Endogenous peptides in rat nucleus accumbens, grouped by precursor protein

Nucleus accumbens punches were collected from adult male Sprague-Dawley rats after saline or a single intravenous dose of cocaine, then heat-stabilized. Endogenous peptides were extracted with acidified methanol and identified against neuropeptide precursors and other secreted proteins. Each entry is a precursor represented by its peptide fragments. The accumbens is a ventral striatal hub of reward circuitry and a major target of cocaine's action on dopamine.

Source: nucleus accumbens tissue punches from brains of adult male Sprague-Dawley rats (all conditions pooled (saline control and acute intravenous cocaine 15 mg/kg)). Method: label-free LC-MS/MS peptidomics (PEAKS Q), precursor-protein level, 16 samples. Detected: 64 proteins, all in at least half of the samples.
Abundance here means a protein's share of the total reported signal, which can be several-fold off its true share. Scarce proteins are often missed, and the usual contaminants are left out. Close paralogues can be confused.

- Penk, Proenkephalin-A: 22%
- Cck, Cholecystokinin: 16%
- Vgf, Neurosecretory protein VGF: 15%
- Scg2, Secretogranin-2: 12%
- Pcsk1n, ProSAAS: 7.1%
- Tac1, Protachykinin-1: 5.1%
- Chgb, Secretogranin-1: 4.6%
- Pdyn, Proenkephalin-B: 2.6%
- Ctsd, Cathepsin D: 2.6%
- Scg5, Neuroendocrine protein 7B2: 1.7%
- Chga, Chromogranin-A: 1.5%
- Pmch, Pro-MCH: 1.5%
- Trh, Pro-thyrotropin-releasing hormone: 1.3%
- Scg3, Secretogranin-3: 1%
- Sst, Somatostatin: 0.92%
- Ctsb, Cathepsin B: 0.81%
- Nts, Neurotensin/neuromedin N: 0.69%
- Npy, Pro-neuropeptide Y: 0.65%
- Pcsk2, Neuroendocrine convertase 2: 0.57%
- Hcrt, Hypocretin neuropeptide precursor: 0.45%
- Cartpt, Cocaine- and amphetamine-regulated transcript protein: 0.43%
- Ppib, Peptidyl-prolyl cis-trans isomerase B: 0.26%
- Ctsl, Procathepsin L: 0.16%
- Grp, Gastrin-releasing peptide: 0.13%
- Adcyap1, Pituitary adenylate cyclase-activating polypeptide: 0.12%
- Vip, VIP peptides: 0.12%, found in 13 of 16
- Ptprn, Receptor-type tyrosine-protein phosphatase-like N: 0.12%
- Gal, Galanin peptides: 0.12%, found in 15 of 16
- Pcsk1, Neuroendocrine convertase 1: 0.098%
- Tac3, Tachykinin-3: 0.092%, found in 15 of 16
- B2m, Beta-2-microglobulin: 0.081%
- Pnoc, Prepronociceptin: 0.067%
- Ptprn2, Receptor-type tyrosine-protein phosphatase N2: 0.067%
- Cbln1, Cerebellin-1: 0.064%
- Nucb1, Nucleobindin-1: 0.057%
- Prlh, Prolactin-releasing peptide: 0.054%, found in 11 of 16
- Igfbp5, Insulin-like growth factor-binding protein 5: 0.051%
- Nlgn2, Neuroligin-2: 0.05%
- Acp2, Lysosomal acid phosphatase: 0.042%
- Serpine2, Glia-derived nexin: 0.041%, found in 15 of 16
- Prdx4, Peroxiredoxin-4: 0.04%
- Dpp7, Dipeptidyl peptidase 2: 0.027%
- Ppt1, Palmitoyl-protein thioesterase 1: 0.025%
- Cpe, Carboxypeptidase E: 0.022%
- Lgmn, Legumain: 0.02%, found in 15 of 16
- Ctsh, Pro-cathepsin H: 0.018%, found in 14 of 16
- Nlgn3, Neuroligin-3: 0.013%, found in 15 of 16
- Crh, Corticoliberin: 0.013%
- Ckmt1, Creatine kinase U-type, mitochondrial: 0.013%
- Naga, Alpha-N-acetylgalactosaminidase: 0.012%
- Cd99l2, CD99 antigen-like protein 2: 0.011%, found in 12 of 16
- Npvf, Pro-FMRFamide-related neuropeptide VF: 0.01%, found in 11 of 16
- Rcn2, Reticulocalbin-2: 0.0096%
- Lamp2, Lysosome-associated membrane glycoprotein 2: 0.0079%, found in 15 of 16
- Nppc, C-type natriuretic peptide: 0.0079%
- Gsn, Gelsolin: 0.0062%
- Nps, Neuropeptide S: 0.0033%, found in 10 of 16
- Fgb, Fibrinogen beta chain: 0.0033%, found in 12 of 16
- Epdr1, Mammalian ependymin-related protein 1: 0.0023%, found in 9 of 16
- App, Amyloid-beta precursor protein: 0.0023%, found in 13 of 16
- Tpp1, Tripeptidyl-peptidase 1: 0.0023%, found in 10 of 16
- Lipa, Lysosomal acid lipase/cholesteryl ester hydrolase: 0.0013%, found in 12 of 16
- Ncam1, Neural cell adhesion molecule 1: 0.00093%, found in 11 of 16
- Hspa5, Endoplasmic reticulum chaperone BiP: 0.00081%, found in 9 of 16

Proenkephalin-A heads the list, with protachykinin-1 and proenkephalin-B also prominent, which fits the enkephalin, substance P and dynorphin content of accumbens projection neurons. Peptides of cocaine- and amphetamine-regulated transcript (CART), which is abundant in the accumbens, are detected.